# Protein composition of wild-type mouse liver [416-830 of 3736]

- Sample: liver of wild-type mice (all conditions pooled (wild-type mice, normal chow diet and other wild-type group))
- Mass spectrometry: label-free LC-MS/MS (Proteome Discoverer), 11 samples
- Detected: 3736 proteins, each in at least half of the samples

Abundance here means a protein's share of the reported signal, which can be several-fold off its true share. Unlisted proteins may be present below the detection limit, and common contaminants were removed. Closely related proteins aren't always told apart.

416. Galactose mutarotase (Galm): 0.032%
417. Glutaminase liver isoform, mitochondrial (Gls2): 0.032%
418. Protein disulfide-isomerase A5 (Pdia5): 0.032%
419. Na(+)/H(+) exchange regulatory cofactor NHE-RF1 (Nherf1): 0.032%
420. Threonine--tRNA ligase 1, cytoplasmic (Tars1): 0.031%
421. T-complex protein 1 subunit epsilon (Cct5): 0.031%
422. Acyl-CoA dehydrogenase family member 11 (Acad11): 0.031%
423. Cytochrome P450 4A12A (Cyp4a12a): 0.031%
424. Delta-aminolevulinic acid dehydratase (Alad): 0.031%
425. T-complex protein 1 subunit gamma (Cct3): 0.031%
426. Spectrin beta chain (Sptbn2): 0.031%
427. Glycine dehydrogenase (decarboxylating), mitochondrial (Gldc): 0.031%
428. Pyridoxine-5'-phosphate oxidase (Pnpo): 0.031%
429. Ribosomal protein 10 (RP23-436K3.4-001): 0.031%
430. Methylcrotonoyl-CoA carboxylase beta chain, mitochondrial (Mccc2): 0.031%
431. Xanthine dehydrogenase/oxidase (Xdh): 0.031%
432. Cytochrome b-c1 complex subunit Rieske, mitochondrial (Uqcrfs1): 0.031%
433. Peroxisomal sarcosine oxidase (Pipox): 0.03%
434. Sideroflexin-1 (Sfxn1): 0.03%
435. Peroxisomal trans-2-enoyl-CoA reductase (Pecr): 0.03%
436. Aldo-keto reductase family 1 member D1 (Akr1d1): 0.03%
437. Coatomer subunit alpha (Copa): 0.03%
438. Bile acid-CoA:amino acid N-acyltransferase (Baat): 0.03%
439. Thioredoxin-dependent peroxide reductase, mitochondrial (Prdx3): 0.03%
440. Large ribosomal subunit protein P2 (Rplp2): 0.03%
441. T-complex protein 1 subunit eta (Cct7): 0.03%
442. Protein ERGIC-53 (Lman1): 0.03%
443. Epidermal growth factor receptor (Egfr): 0.03%
444. Ribosomal protein L12 (Rpl12): 0.03%
445. NADH dehydrogenase [ubiquinone] 1 alpha subcomplex subunit 10, mitochondrial (Ndufa10): 0.03%
446. 14-3-3 protein beta/alpha (Ywhab): 0.029%
447. ATP-dependent RNA helicase DDX3Y (Ddx3y): 0.029%
448. Chaperonin containing Tcp1, subunit 6a (Zeta) (Cct6a): 0.029%
449. Bifunctional coenzyme A synthase (Coasy): 0.029%
450. Programmed cell death 6-interacting protein (Pdcd6ip): 0.029%
451. Stress-induced-phosphoprotein 1 (Stip1): 0.029%
452. Glutathione S-transferase omega-1 (Gsto1): 0.029%
453. Acot1 protein (Acot1): 0.029%
454. Uncharacterized protein (Lcp1): 0.028%
455. Ferritin heavy chain (Fth1): 0.028%
456. Bile salt export pump (Abcb11): 0.028%
457. Glyoxalase domain-containing protein 4 (Glod4): 0.028%
458. Glycine N-acyltransferase-like protein Keg1 (Keg1): 0.028%
459. Cytochrome b-c1 complex subunit 7 (Uqcrb): 0.028%
460. Ribosomal protein L19 (Rpl19): 0.028%
461. 26S proteasome non-ATPase regulatory subunit 6 (Psmd6): 0.028%
462. ATP synthase F(0) complex subunit e, mitochondrial (Atp5me): 0.028%
463. Protein transport protein Sec31A (Sec31a): 0.028%
464. Glutamate--cysteine ligase catalytic subunit (Gclc): 0.028%
465. NADH dehydrogenase [ubiquinone] flavoprotein 1, mitochondrial (Ndufv1): 0.028%
466. T-complex protein 1 subunit alpha (Tcp1): 0.027%
467. Propionyl-CoA carboxylase beta chain, mitochondrial (Pccb): 0.027%
468. Fructose-bisphosphate aldolase (Aldoa): 0.027%
469. Small ribosomal subunit protein uS17 (Rps11): 0.027%
470. Splicing factor, proline- and glutamine-rich (Sfpq): 0.027%
471. Dolichyl-diphosphooligosaccharide--protein glycosyltransferase 48 kDa subunit (Ddost): 0.027%
472. Mitochondrial dicarboxylate carrier (Slc25a10): 0.027%
473. Adenosine 5'-monophosphoramidase HINT1 (Hint1): 0.027%
474. Serum paraoxonase/arylesterase 1 (Pon1): 0.027%
475. Guanidino acid hydrolase, mitochondrial (Agmat): 0.027%
476. Aspartate--tRNA ligase, cytoplasmic (Dars1): 0.027%
477. Uncharacterized protein (Rps17): 0.027%
478. Glucosidase 2 subunit beta (Prkcsh): 0.027%
479. Hmgb1 protein (Hmgb1): 0.027%
480. Kynurenine--oxoglutarate transaminase 3 (Kyat3): 0.027%
481. Alpha-1-antitrypsin 1-5 (Serpina1e): 0.027%
482. Cytochrome P450 4A14 (Cyp4a14): 0.026%
483. START domain-containing protein 10 (Stard10): 0.026%
484. Peptidase_M24 domain-containing protein (Pa2g4): 0.026%
485. Aldo-keto reductase family 1, member C19 (Akr1c19): 0.026%
486. Small ribosomal subunit protein eS10 (Rps10): 0.026%
487. Dipeptidyl peptidase 4 (Dpp4): 0.026%
488. Pyruvate dehydrogenase E1 component subunit beta, mitochondrial (Pdhb): 0.026%
489. Dehydrogenase/reductase SDR family member 1 (Dhrs1): 0.026%
490. Mitochondrial proton/calcium exchanger protein (Letm1): 0.026%
491. Uncharacterized protein (Ptbp1): 0.026%
492. Tetratricopeptide repeat protein 38 (Ttc38): 0.025%
493. Heterogeneous nuclear ribonucleoprotein F (Hnrnpf): 0.025%
494. Alanine aminotransferase 2 (Gpt2): 0.025%
495. Ester hydrolase C11orf54 homolog (Q91V76): 0.025%
496. Clustered mitochondria protein homolog (Cluh): 0.025%
497. Uncharacterized protein (Ctnna1): 0.025%
498. Endoribonuclease LACTB2 (Lactb2): 0.025%
499. Glutamine amidotransferase-like class 1 domain-containing protein 3, mitochondrial (Gatd3): 0.025%
500. Enoyl-CoA hydratase domain-containing protein 2, mitochondrial (Echdc2): 0.025%
501. Asialoglycoprotein receptor 1 (Asgr1): 0.025%
502. Large ribosomal subunit protein eL27 (Rpl27): 0.025%
503. Small ribosomal subunit protein RACK1 (Rack1): 0.025%
504. Acyl-coenzyme A synthetase ACSM5, mitochondrial (Acsm5): 0.025%
505. Glutathione S-transferase A4 (Gsta4): 0.025%
506. Small ribosomal subunit protein eS8 (Rps8): 0.025%
507. Delta(3,5)-Delta(2,4)-dienoyl-CoA isomerase, mitochondrial (Ech1): 0.025%
508. L-xylulose reductase (Dcxr): 0.025%
509. Filamin-A (Flna): 0.025%
510. Glutathione S-transferase theta-3 (Gstt3): 0.025%
511. T-complex protein 1 subunit delta (Cct4): 0.025%
512. Flavin-containing monooxygenase 1 (Fmo1): 0.024%
513. Succinate-semialdehyde dehydrogenase, mitochondrial (Aldh5a1): 0.024%
514. UMP-CMP kinase (Cmpk1): 0.024%
515. Phenazine biosynthesis-like domain-containing protein 1 (Pbld1): 0.024%
516. Bifunctional 3'-phosphoadenosine 5'-phosphosulfate synthase 2 (Papss2): 0.024%
517. UDP-glucose:glycoprotein glucosyltransferase 1 (Uggt1): 0.024%
518. NADH dehydrogenase [ubiquinone] 1 alpha subcomplex subunit 9, mitochondrial (Ndufa9): 0.024%
519. Cytochrome c oxidase subunit NDUFA4 (Ndufa4): 0.024%
520. Importin N-terminal domain-containing protein (Kpnb1): 0.023%
521. Purine nucleoside phosphorylase (Pnp): 0.023%
522. Fibrinogen C-terminal domain-containing protein (Fgb): 0.023%
523. Peroxisomal coenzyme A diphosphatase NUDT7 (Nudt7): 0.023%
524. Proteasome subunit beta (Psmb1): 0.023%
525. UDP-glucuronosyltransferase 3A2 (Ugt3a2): 0.023%
526. Xylb protein (Xylb): 0.023%
527. Large ribosomal subunit protein eL14 (Rpl14): 0.023%
528. Cytochrome P450, family 2, subfamily d, polypeptide 22 (Cyp2d22): 0.023%
529. Proteasome (Prosome, macropain) 26S subunit, ATPase, 4 (Psmc4): 0.023%
530. Proteasome subunit alpha type-2 (Psma2): 0.023%
531. Kynurenine 3-monooxygenase (Kmo): 0.023%
532. Carboxylesterase 3B (Ces3b): 0.022%
533. ATP synthase, H+-transporting, mitochondrial F0 complex, subunit F2 (Atp5j2): 0.022%
534. Proteasome subunit alpha type (Psma7): 0.022%
535. Eukaryotic translation initiation factor 5A (Eif5a): 0.022%
536. Eukaryotic translation initiation factor 2 subunit 1 (Eif2s1): 0.022%
537. Tetratricopeptide repeat protein 36 (Ttc36): 0.022%
538. Uncharacterized protein (Actr3): 0.022%
539. Proteasome subunit alpha type (Psma1): 0.022%
540. Proteasome activator complex subunit 1 (Psme1): 0.022%
541. Leucine-rich repeat-containing protein 59 (Lrrc59): 0.022%
542. 40S ribosomal protein S6 (Rps6): 0.022%
543. Hydroxyacid-oxoacid transhydrogenase, mitochondrial (Adhfe1): 0.022%
544. Large ribosomal subunit protein uL29 (Rpl35): 0.022%
545. Cofilin 1, non-muscle (Cfl1): 0.022%
546. Flavodoxin_2 domain-containing protein (Nqo2): 0.022%
547. ATP synthase protein 8 (ATP8): 0.022%
548. Interferon-gamma-inducible GTPase Ifgga1 protein (Iigp1): 0.022%
549. Large ribosomal subunit protein eL31 (Rpl31): 0.022%
550. Ferrochelatase, mitochondrial (Fech): 0.022%
551. Enoyl-CoA delta isomerase 2 (Eci2): 0.022%
552. Nicotinate phosphoribosyltransferase (Naprt): 0.022%
553. Y box protein 1 (Ybx1): 0.022%
554. Poly(rC)-binding protein 1 (Pcbp1): 0.022%
555. Ribosomal protein L18 (Rpl18): 0.022%
556. Proteasome (Prosome, macropain) 26S subunit, non-ATPase, 11 (Psmd11): 0.022%
557. Pterin-4-alpha-carbinolamine dehydratase (Pcbd1): 0.022%
558. Peptidase A1 domain-containing protein (Ctsd): 0.022%
559. AP-2 complex subunit alpha (Ap2a2): 0.021%
560. Plastin-3 (Pls3): 0.021%
561. S-adenosylhomocysteine hydrolase-like protein 1 (Ahcyl1): 0.021%
562. B-cell receptor-associated protein 31 (Bcap31): 0.021%
563. Phospholipid-transporting ATPase (Atp11c): 0.021%
564. Peroxisomal carnitine O-octanoyltransferase (Crot): 0.021%
565. NADH dehydrogenase [ubiquinone] iron-sulfur protein 3, mitochondrial (Ndufs3): 0.021%
566. Carboxymethylenebutenolidase homolog (Cmbl): 0.021%
567. Cytochrome P450 3A13 (Cyp3a13): 0.021%
568. 26S proteasome regulatory subunit 10B (Psmc6): 0.021%
569. Beta-ureidopropionase (Upb1): 0.021%
570. Cytochrome P450 2C70 (Cyp2c70): 0.021%
571. 40S ribosomal protein S26 (Rps26): 0.02%
572. Retsat protein (Retsat): 0.02%
573. Tubulin alpha chain (Tuba4a): 0.02%
574. Glucokinase regulatory protein (Gckr): 0.02%
575. AAA domain-containing protein (Psmc5): 0.02%
576. Ttpa protein (Ttpa): 0.02%
577. 26S proteasome non-ATPase regulatory subunit 3 (Psmd3): 0.02%
578. H15 domain-containing protein (H1f0): 0.02%
579. N(G),N(G)-dimethylarginine dimethylaminohydrolase 1 (Ddah1): 0.02%
580. Uncharacterized protein (Dhrs4): 0.02%
581. Ubiquinone biosynthesis protein COQ9, mitochondrial (Coq9): 0.02%
582. Methyltransferase-like 26 (Mettl26): 0.02%
583. N-acetyltaurine hydrolase (Pter): 0.019%
584. Receptor expression-enhancing protein 6 (Reep6): 0.019%
585. Glutathione S-transferase Mu 3 (Gstm3): 0.019%
586. Mannosyl-oligosaccharide glucosidase (Mogs): 0.019%
587. Cullin-associated NEDD8-dissociated protein 1 (Cand1): 0.019%
588. Cytosolic non-specific dipeptidase (Cndp2): 0.019%
589. Transmembrane protein 176B (Tmem176b): 0.019%
590. Ribosomal protein S20 (Rps20): 0.019%
591. Ddx5 protein (Ddx5): 0.019%
592. Large ribosomal subunit protein eL29 (Rpl29): 0.019%
593. 17-beta-hydroxysteroid dehydrogenase 13 (Hsd17b13): 0.018%
594. Uncharacterized protein (Ppp2r1a): 0.018%
595. RNA-binding protein with multiple-splicing 2 (Rbpms2): 0.018%
596. Glycerate kinase (Glyctk): 0.018%
597. Tripeptidyl-peptidase 2 (Tpp2): 0.018%
598. Cytochrome P450, family 2, subfamily c, polypeptide 67 (Cyp2c67): 0.018%
599. Sarcoplasmic/endoplasmic reticulum calcium ATPase 2 (Atp2a2): 0.018%
600. Isobutyryl-CoA dehydrogenase, mitochondrial (Acad8): 0.018%
601. Tripeptidyl-peptidase 1 (Q8BNF3): 0.018%
602. Carboxylesterase 1C (Ces1c): 0.018%
603. Uncharacterized protein (Stt3a): 0.018%
604. Histidine triad nucleotide binding protein 2 (Hint2): 0.018%
605. Tubulin beta-5 chain (Tubb5): 0.018%
606. Estradiol 17-beta-dehydrogenase 2 (Hsd17b2): 0.018%
607. GrpE protein homolog 1, mitochondrial (Grpel1): 0.018%
608. Coatomer subunit gamma-1 (Copg1): 0.018%
609. Vitamin D-binding protein (Gc): 0.018%
610. Dynamin-like GTPase OPA1, mitochondrial (Opa1): 0.018%
611. 26S proteasome regulatory subunit 7 (Psmc2): 0.018%
612. Complement component 4B (Childo blood group) (C4b): 0.018%
613. Phytanoyl-CoA dioxygenase, peroxisomal (Phyh): 0.018%
614. Eukaryotic translation initiation factor 3 subunit C (Eif3c): 0.018%
615. Ras-related protein Rab-14 (Rab14): 0.018%
616. ATP-dependent RNA helicase A (Dhx9): 0.018%
617. 14-3-3 protein gamma subtype (Ywhag): 0.017%
618. Uncharacterized protein (Pcyt2): 0.017%
619. Glutathione S-transferase Mu 2 (Gstm2): 0.017%
620. 40S ribosomal protein S25 (Rps25): 0.017%
621. Endoplasmic reticulum resident protein 44 (Erp44): 0.017%
622. Ectonucleoside triphosphate diphosphohydrolase 5 (Entpd5): 0.017%
623. Haptoglobin (Hp): 0.017%
624. Lasp1 protein (Lasp1): 0.017%
625. Actin-related protein 2 (Actr2): 0.017%
626. Uncharacterized protein (Ssr1): 0.017%
627. Annexin (Anxa7): 0.017%
628. Cytochrome P450 2C37 (Cyp2c37): 0.017%
629. Uncharacterized protein (Acss2): 0.017%
630. Cytochrome P450 2C54 (Cyp2c54): 0.017%
631. Transmembrane protein 205 (Tmem205): 0.017%
632. Annexin (Anxa4): 0.017%
633. Protein DDI1 homolog 2 (Ddi2): 0.017%
634. Solute carrier family 25 (Mitochondrial carnitine/acylcarnitine translocase), member 20 (Slc25a20): 0.017%
635. Fibronectin (Fn1): 0.017%
636. Transcriptional activator protein Pur-alpha (Pura): 0.017%
637. 26S proteasome regulatory subunit 6A (Psmc3): 0.017%
638. Aminopeptidase N (Anpep): 0.017%
639. Oxygen-dependent coproporphyrinogen-III oxidase, mitochondrial (Cpox): 0.016%
640. Thioredoxin domain-containing protein 5 (Txndc5): 0.016%
641. 2-Hydroxyacid oxidase 1 (Hao1): 0.016%
642. Insulin-degrading enzyme (Ide): 0.016%
643. Antithrombin (Serpinc1): 0.016%
644. Ubiquitin carboxyl-terminal hydrolase 5 (Usp5): 0.016%
645. Bifunctional purine biosynthesis protein ATIC (Atic): 0.016%
646. ATP-binding cassette sub-family C member 2 (Abcc2): 0.016%
647. Serum paraoxonase/lactonase 3 (Pon3): 0.016%
648. Hsc70-interacting protein (St13): 0.016%
649. 26S proteasome regulatory subunit 4 (Psmc1): 0.016%
650. Glycogen [starch] synthase, liver (Gys2): 0.016%
651. Cytochrome b-c1 complex subunit 8 (Uqcrq): 0.016%
652. ATP synthase F(0) complex subunit g, mitochondrial (Atp5mg): 0.016%
653. 3 beta-hydroxysteroid dehydrogenase/Delta 5-->4-isomerase type 3 (Hsd3b3): 0.016%
654. Acidic leucine-rich nuclear phosphoprotein 32 family member A (Anp32a): 0.016%
655. Aminoacylase-1 (Acy1): 0.016%
656. Atypical kinase COQ8A, mitochondrial (Coq8a): 0.016%
657. Galectin-9 (Lgals9): 0.016%
658. Nucleophosmin (Npm1): 0.016%
659. Vesicle-associated membrane protein-associated protein A (Vapa): 0.016%
660. Sulfotransferase 1 family member D1 (Sult1d1): 0.016%
661. Leukotriene A-4 hydrolase (Lta4h): 0.016%
662. Pyruvate kinase PKM (Pkm): 0.015%
663. WD repeat-containing protein 1 (Wdr1): 0.015%
664. ATP-dependent clpX-like chaperone, mitochondrial (Clpx): 0.015%
665. Small ribosomal subunit protein uS19 (Rps15): 0.015%
666. F-actin-capping protein subunit beta (Capzb): 0.015%
667. AP complex subunit beta (Ap2b1): 0.015%
668. Hemopexin (Hpx): 0.015%
669. PA28 beta subunit (PSME2b): 0.015%
670. Isoleucine--tRNA ligase, cytoplasmic (Iars1): 0.015%
671. Cytochrome P450 2J5 (Cyp2j5): 0.015%
672. ATPase family AAA domain-containing protein 3A (Atad3a): 0.015%
673. Cytochrome c oxidase subunit 6A1, mitochondrial (Cox6a1): 0.015%
674. Isocitrate dehydrogenase (Idh3a): 0.015%
675. Large ribosomal subunit protein eL36 (Rpl36): 0.015%
676. Alpha-1-antitrypsin 1-3 (Serpina1c): 0.015%
677. Protein-glutamine gamma-glutamyltransferase 2 (Tgm2): 0.015%
678. Complex I assembly factor ACAD9, mitochondrial (Acad9): 0.015%
679. Mitochondrial amidoxime-reducing component 1 (Mtarc1): 0.015%
680. Mitochondrial glutamate carrier 1 (Slc25a22): 0.015%
681. Coatomer subunit beta (Copb1): 0.015%
682. 26S proteasome non-ATPase regulatory subunit 1 (Psmd1): 0.015%
683. Solute carrier organic anion transporter family member 1B2 (Slco1b2): 0.015%
684. Rpl17 protein (Rpl17): 0.015%
685. N-fatty-acyl-amino acid synthase/hydrolase PM20D1 (Pm20d1): 0.015%
686. Uncharacterized protein (Gk): 0.015%
687. Alpha-actinin-1 (Actn1): 0.015%
688. Moesin (Msn): 0.015%
689. Uncharacterized protein (Rad23b): 0.015%
690. Acyl-CoA dehydrogenase family member 10 (Acad10): 0.015%
691. Phenylalanine--tRNA ligase alpha subunit (Farsa): 0.015%
692. Eukaryotic translation initiation factor 3 subunit D (Eif3d): 0.015%
693. Hexokinase-4 (Gck): 0.015%
694. Dipeptidyl peptidase 3 (Dpp3): 0.015%
695. Hydroxymethylglutaryl-CoA synthase, cytoplasmic (Hmgcs1): 0.015%
696. NADH dehydrogenase [ubiquinone] 1 alpha subcomplex subunit 13 (Ndufa13): 0.014%
697. Ribosomal protein L28 (Rpl28): 0.014%
698. Proteasome subunit alpha type (Psma3): 0.014%
699. EH domain-containing protein 3 (Ehd3): 0.014%
700. 7-alpha-hydroxycholest-4-en-3-one 12-alpha-hydroxylase (Cyp8b1): 0.014%
701. Profilin (Pfn1): 0.014%
702. Very-long-chain 3-oxoacyl-CoA reductase (Hsd17b12): 0.014%
703. Proteasome subunit alpha type-5 (Psma5): 0.014%
704. Epiplakin (Eppk1): 0.014%
705. Large ribosomal subunit protein uL15 (Rpl27a): 0.014%
706. Glutamine--tRNA ligase (Qars1): 0.014%
707. SERPINE1 mRNA-binding protein 1 (Serbp1): 0.014%
708. Glutathione synthetase (Gss): 0.014%
709. Cytochrome P450 4A10 (Cyp4a10): 0.014%
710. Tricarboxylate transport protein, mitochondrial (Slc25a1): 0.014%
711. Translationally-controlled tumor protein (Tpt1): 0.014%
712. Citramalyl-CoA lyase, mitochondrial (Clybl): 0.014%
713. Rpl11 protein (Rpl11): 0.014%
714. Rho GDP-dissociation inhibitor 1 (Arhgdia): 0.014%
715. Coatomer subunit delta (Arcn1): 0.014%
716. Probable ubiquitin carboxyl-terminal hydrolase FAF-X (Usp9x): 0.014%
717. NADH dehydrogenase [ubiquinone] 1 alpha subcomplex subunit 12 (Ndufa12): 0.014%
718. 2-amino-3-ketobutyrate coenzyme A ligase, mitochondrial (Gcat): 0.014%
719. Nucleobindin-1 (Nucb1): 0.014%
720. Pyridoxal phosphate homeostasis protein (Plpbp): 0.014%
721. RNA-splicing ligase RtcB homolog (Rtcb): 0.014%
722. Na(+)/H(+) exchange regulatory cofactor NHE-RF3 (Pdzk1): 0.014%
723. TRASH domain-containing protein (Rpl24): 0.014%
724. Elongation factor 1-beta (Eef1b): 0.014%
725. Isoamyl acetate-hydrolyzing esterase 1 homolog (Iah1): 0.014%
726. Acylamino-acid-releasing enzyme (Apeh): 0.014%
727. Ribonuclease inhibitor (Rnh1): 0.014%
728. Short/branched chain specific acyl-CoA dehydrogenase, mitochondrial (Acadsb): 0.014%
729. Small ribosomal subunit protein uS7 (Rps5): 0.014%
730. Kynurenine--oxoglutarate transaminase 1 (Kyat1): 0.014%
731. 6-phosphogluconate dehydrogenase, decarboxylating (Pgd): 0.014%
732. Sedoheptulokinase (Shpk): 0.014%
733. Aldehyde dehydrogenase family 16 member A1 (Aldh16a1): 0.013%
734. Carboxylic ester hydrolase (Ces1e): 0.013%
735. Catenin delta-1 (Ctnnd1): 0.013%
736. Inorganic pyrophosphatase 2, mitochondrial (Ppa2): 0.013%
737. Signal sequence receptor, delta (Ssr4): 0.013%
738. NADH dehydrogenase [ubiquinone] flavoprotein 2, mitochondrial (Ndufv2): 0.013%
739. NADH dehydrogenase [ubiquinone] 1 beta subcomplex subunit 11, mitochondrial (Ndufb11): 0.013%
740. Large ribosomal subunit protein eL21 (Rpl21): 0.013%
741. GTP-binding nuclear protein Ran (Ran): 0.013%
742. Uncharacterized protein (Hnrnpl): 0.013%
743. MKIAA3012 protein (Rab1a): 0.013%
744. Far upstream element-binding protein 2 (Khsrp): 0.013%
745. Kinesin family member 13B (Kif13b): 0.013%
746. Lamin-B2 (Lmnb2): 0.013%
747. Stalled ribosome sensor GCN1 (Gcn1): 0.013%
748. Uncharacterized protein (Nono): 0.013%
749. Transport and Golgi organization protein 1 homolog (Mia3): 0.013%
750. Cytochrome P450 2C44 (Cyp2c23): 0.013%
751. Glutathione S-transferase A2 (Gsta2): 0.013%
752. Nsfl1c protein (Nsfl1c): 0.013%
753. Aminomethyltransferase, mitochondrial (Amt): 0.013%
754. Protein transport protein Sec61 subunit alpha isoform 1 (Sec61a1): 0.013%
755. Uncharacterized protein (Dnpep): 0.013%
756. S1 protein D2 (Hnrnpab): 0.013%
757. Peroxisomal 2,4-dienoyl-CoA reductase [(3E)-enoyl-CoA-producing] (Decr2): 0.013%
758. Thioredoxin reductase 1, cytoplasmic (Txnrd1): 0.013%
759. DHFR domain-containing protein (Dhfr): 0.013%
760. MHC class I antigen (H2-D1): 0.013%
761. Galactokinase 1 (Galk1): 0.013%
762. Small ribosomal subunit protein eS12 (Rps12): 0.013%
763. Regulator of microtubule dynamics protein 3 (Rmdn3): 0.013%
764. Transthyretin (Ttr): 0.013%
765. Coatomer subunit beta' (Copb2): 0.013%
766. Hydroxysteroid dehydrogenase-like protein 2 (Hsdl2): 0.013%
767. 26S proteasome non-ATPase regulatory subunit 7 (Psmd7): 0.013%
768. Phosphomannomutase (Pmm2): 0.013%
769. Protein transport protein Sec24A (Sec24a): 0.013%
770. Basigin (Bsg): 0.013%
771. Vesicle-associated membrane protein-associated protein B (Vapb): 0.012%
772. Eukaryotic translation initiation factor 3 subunit B (Eif3b): 0.012%
773. Peptidyl-prolyl cis-trans isomerase FKBP3 (Fkbp3): 0.012%
774. Hepatoma-derived growth factor (Hdgf): 0.012%
775. 6-phosphogluconolactonase (Pgls): 0.012%
776. Serine/arginine-rich-splicing factor 1 (Srsf1): 0.012%
777. Enoyl-CoA hydratase domain-containing protein 3, mitochondrial (Echdc3): 0.012%
778. Annexin (Anxa2): 0.012%
779. Cyp2a4 protein (Cyp2a5): 0.012%
780. MICOS complex subunit (Chchd3): 0.012%
781. Fdx1 protein (Fdx1): 0.012%
782. B5 domain-containing protein (Farsb): 0.012%
783. Caldesmon 1 (Cald1): 0.012%
784. Leucine--tRNA ligase, cytoplasmic (Lars1): 0.012%
785. Uncharacterized protein (Slc25a15): 0.012%
786. Lysine--tRNA ligase (Kars): 0.012%
787. Arginine--tRNA ligase, cytoplasmic (Rars1): 0.012%
788. Obg-like ATPase 1 (Ola1): 0.012%
789. Glutathione S-transferase theta-2 (Gstt2): 0.012%
790. DNA damage-binding protein 1 (Ddb1): 0.012%
791. RAB11B protein (Rab11b): 0.012%
792. N-acetyltransferase family 8 member 2 (Nat8f2): 0.012%
793. Solute carrier family 2, facilitated glucose transporter member 2 (Slc2a2): 0.012%
794. Nicotinamide phosphoribosyltransferase (Nampt): 0.012%
795. Very-long-chain enoyl-CoA reductase (Tecr): 0.012%
796. Cathepsin Z (Ctsz): 0.012%
797. Plakophilin-2 (Pkp2): 0.012%
798. 2-oxoadipate dehydrogenase complex component E1 (Dhtkd1): 0.012%
799. NADPH-dependent 3-keto-steroid reductase Hsd3b5 (Hsd3b5): 0.012%
800. ATP-dependent Clp protease proteolytic subunit (Clpp): 0.012%
801. Proteasome subunit beta type-4 (Psmb4): 0.012%
802. Adenylate kinase 4, mitochondrial (Ak4): 0.012%
803. Mitochondrial import receptor subunit TOM70 (Tomm70): 0.012%
804. Sorting nexin-2 (Snx2): 0.012%
805. Uncharacterized protein (Sar1b): 0.012%
806. NADH dehydrogenase [ubiquinone] 1 beta subcomplex subunit 4 (Ndufb4): 0.012%
807. ATP-binding cassette sub-family A member 6 (Abca6): 0.012%
808. Carbonic anhydrase 2 (Ca2): 0.012%
809. Early endosome antigen 1 (Eea1): 0.012%
810. Proteasome subunit alpha type (Psma4): 0.011%
811. E3 ubiquitin/ISG15 ligase TRIM25 (Trim25): 0.011%
812. Spliceosome RNA helicase Ddx39b (Ddx39b): 0.011%
813. V-type proton ATPase catalytic subunit A (Atp6v1a): 0.011%
814. Collagen alpha-1(XIV) chain (Col14a1): 0.011%
815. Sulfide:quinone oxidoreductase, mitochondrial (Sqor): 0.011%
816. CXXC motif containing zinc binding protein (Czib): 0.011%
817. Acylcarnitine hydrolase (Ces2c): 0.011%
818. Ras-related protein Rab-1B (Rab1b): 0.011%
819. Pyridoxal kinase (Pdxk): 0.011%
820. N-acyl-aromatic-L-amino acid amidohydrolase (carboxylate-forming) (Acy3): 0.011%
821. F-actin-capping protein subunit alpha (Capza2): 0.011%
822. Catenin beta-1 (Ctnnb1): 0.011%
823. MKIAA0723 protein (Matr3): 0.011%
824. Uncharacterized protein (Ndufa8): 0.011%
825. Immunoglobulin heavy constant mu (Ighm): 0.011%
826. Mitochondrial antiviral-signaling protein (Mavs): 0.011%
827. RuvB-like helicase (Ruvbl2): 0.011%
828. Beta-2-microglobulin (B2m): 0.011%
829. Phosphatidylinositol-3-phosphatase SAC1 (Sacm1l): 0.011%
830. Eukaryotic translation initiation factor 3 subunit L (Eif3l): 0.011%